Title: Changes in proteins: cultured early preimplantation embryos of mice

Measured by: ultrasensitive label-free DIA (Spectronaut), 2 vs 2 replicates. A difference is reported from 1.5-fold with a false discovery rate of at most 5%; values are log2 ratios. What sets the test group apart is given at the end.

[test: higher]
  Brpf1, Peregrin [B2RRD7]; +2.8, 2/2 agree
  Fbxo28, F-box only protein 28 [Q8BIG4]; +2.5, 2/2 agree
  Hmga2, High mobility group protein HMGI-C [P52927]; +2.3, 2/2 agree
  Arhgap11a, Rho GTPase-activating protein 11A [Q80Y19]; +2.3, 2/2 agree
  Ybx3, Y-box-binding protein 3 [Q9JKB3]; +2.3, 2/2 agree
  Dazl, Deleted in azoospermia-like [Q64368]; +2.2, 2/2 agree
  Dbt, Lipoamide acyltransferase component of branched-chain alpha-keto acid dehydrogenase complex, mitochondrial [P53395]; +2.1, 2/2 agree
  Akap9, A-kinase anchor protein 9 [Q70FJ1]; +2.0, 2/2 agree
  Surf6, Surfeit locus protein 6 [P70279]; +1.8, 2/2 agree
  Cdt1, DNA replication factor Cdt1 [Q8R4E9]; +1.8, 2/2 agree
  Akirin2, Akirin-2 [B1AXD8]; +1.8, 2/2 agree
  Kifc1, Kinesin-like protein KIFC1 [Q9QWT9]; +1.8, 2/2 agree
  Mtf2, Metal-response element-binding transcription factor 2 [Q02395]; +1.7, 2/2 agree
  Rbpms2, RNA-binding protein with multiple splicing 2 [Q8VC52]; +1.7, 2/2 agree
  Birc3, Baculoviral IAP repeat-containing protein 3 [O08863]; +1.7, 2/2 agree
  Sin3a, Paired amphipathic helix protein Sin3a [Q60520]; +1.6, 2/2 agree
  Chmp4b, Charged multivesicular body protein 4b [Q9D8B3]; +1.6, 2/2 agree
  Sypl1, Synaptophysin-like protein 1 [O09117]; +1.6, 2/2 agree
  Mphosph6, M-phase phosphoprotein 6 [Q9D1Q1]; +1.5, 2/2 agree
  Emc6, ER membrane protein complex subunit 6 [Q9CQW0]; +1.5, 2/2 agree
  Astl, Astacin-like metalloendopeptidase [Q6HA09]; +1.4, 2/2 agree
  Topbp1, DNA topoisomerase 2-binding protein 1 [Q6ZQF0]; +1.3, 2/2 agree
  Syngr3, Synaptogyrin-3 [Q8R191]; +1.3, 2/2 agree
  Esrp1, Epithelial splicing regulatory protein 1 [Q3US41]; +1.3, 2/2 agree
  Dppa3, Developmental pluripotency-associated protein 3 [Q8QZY3]; +1.3, 2/2 agree
  Rpl34, Large ribosomal subunit protein eL34 [Q9D1R9]; +1.2, 2/2 agree
  Ptges3, Prostaglandin E synthase 3 [Q9R0Q7]; +1.2, 2/2 agree
  Hypk, Huntingtin-interacting protein K [Q9CR41]; +1.1, 2/2 agree
  Igf2bp2, Insulin-like growth factor 2 mRNA-binding protein 2 [Q5SF07]; +1.0, 2/2 agree
  Sall4, Sal-like protein 4 [Q8BX22]; +0.9, 2/2 agree
  Spen, Msx2-interacting protein [Q62504]; +0.8, 2/2 agree

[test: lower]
  Ipo13, Importin-13 [Q8K0C1]; -2.2, 2/2 agree
  Asap2, Arf-GAP with SH3 domain, ANK repeat and PH domain-containing protein 2 [Q7SIG6]; -1.9, 2/2 agree
  Yap1, Transcriptional coactivator YAP1 [P46938]; -1.8, 2/2 agree
  Helq, Helicase POLQ-like [Q2VPA6]; -1.5, 2/2 agree
  Parp12, Protein mono-ADP-ribosyltransferase PARP12 [Q8BZ20]; -1.5, 2/2 agree
  Ezhip, EZH inhibitory protein [B1B0V2]; -0.8, 2/2 agree

The comparison: MG132 (9 h) vs untreated (9 h). Early mouse embryos were cultured for 9 hours with or without MG132, an inhibitor of the proteasome. Proteins that rise under MG132 are candidates for proteasomal degradation during early development. The drug also halts cell-cycle progression, so some differences may be indirect.

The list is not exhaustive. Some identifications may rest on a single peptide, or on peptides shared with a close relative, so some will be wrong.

Proteins that rise include oocyte-stored factors such as Dazl, Ybx3, Dppa3, Akirin2 and Astl, and the replication licensing factor Cdt1, a known target of ubiquitin-mediated destruction. These fit a failure to clear maternal and cell-cycle proteins when the proteasome is blocked. Because MG132 also arrests development, embryos stay closer to their starting state, and not every change need reflect direct degradation.